## Rattus norvegicus cGMP-dependent 3',5'-cyclic phosphodiesterase (Pde2a)

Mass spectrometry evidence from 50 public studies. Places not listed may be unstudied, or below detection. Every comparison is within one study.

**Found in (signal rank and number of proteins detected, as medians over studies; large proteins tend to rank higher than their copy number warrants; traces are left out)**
- lateral septum	#200 of 3800 (1 study)
- medial prefrontal cortex	#230 of 4500 (1 study)
- frontal cortex	#290 of 5800 (2 studies, 280 to 290)
- medial amygdala	#300 of 4500 (1 study)
- nucleus accumbens	#480 of 5900 (2 studies, 210 to 740)
- hippocampus	#450 of 4200 (10 studies, middle half 340 to 700)
- neocortex	#440 of 3300 (1 study)
- cerebral cortex	#670 of 3900 (1 study)
- cortical neurons	#1000 of 4700 (1 study)
- brain	#860 of 3300 (8 studies, middle half 750 to 900)
- INS-1 832/13 cells	#1000 of 3200 (1 study)
- neurointermediate lobe of pituitary	#1600 of 7400 (2 studies, 520 to 2700)
- visual cortex	#1300 of 1900 (1 study)
- INS-1 cells	#2400 of 5000 (1 study)
- cardiomyocytes	#2500 of 5500 (1 study)
- heart	#2800 of 6400 (3 studies, 2400 to 3400)
- spinal cord	#2800 of 6200 (3 studies, 2200 to 3200)
- liver	#2800 of 5300 (2 studies, 1800 to 3800)
- left ventricle	#2800 of 5400 (1 study)
- glomerulus	#3100 of 6200 (1 study)
- right ventricle	#3000 of 5300 (1 study)
- right atrium	#3200 of 5700 (1 study)
- left atrium	#3300 of 5600 (1 study)
- kidney	#4800 of 7600 (2 studies, 4400 to 5100)
- INS-1E cells	#6500 of 10000 (1 study)

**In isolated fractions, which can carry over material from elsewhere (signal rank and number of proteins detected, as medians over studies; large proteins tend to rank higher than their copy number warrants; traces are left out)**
- frontal cortex, synaptosomes	#230 of 6700 (1 study)
- prefrontal cortex, synaptosomes	#120 of 1800 (1 study)
- striatum, membranes	#180 of 2400 (1 study)
- cultured neurons, membranes	#180 of 2300 (1 study)
- hippocampus, synaptosomes	#220 of 2100 (1 study)
- hippocampus, synaptoneurosomes	#600 of 3800 (1 study)
- brain, synaptic vesicles	#870 of 3200 (1 study)

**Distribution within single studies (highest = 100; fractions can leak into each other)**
- brain 100, spleen 11, lung 8, liver 5, down to kidney 5

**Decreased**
- neonatal rat ventricular myocytes in culture; Tbx18 transduction vs GFP transduction: 1.6x (n=5)

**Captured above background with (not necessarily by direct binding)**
- RFP-Trap pull-downs from neonatal rat ventricular myocytes; PDE2A2-mCherry pull-down vs mCherry alone: 420x (n=3)

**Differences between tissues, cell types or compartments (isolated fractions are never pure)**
- Rattus norvegicus brain; synaptic vesicle fraction vs synaptosome fraction: 3.2x lower (n=3)
- Rattus norvegicus INS-1E cells; nucleus vs total lysate: 2.7x higher (n=3)
- Rattus norvegicus; tubules vs glomeruli, after ex vivo perifusion: 3.8x lower (n=3)
- Rattus norvegicus; liver vs brain: 18x lower (n=8, technical repeats)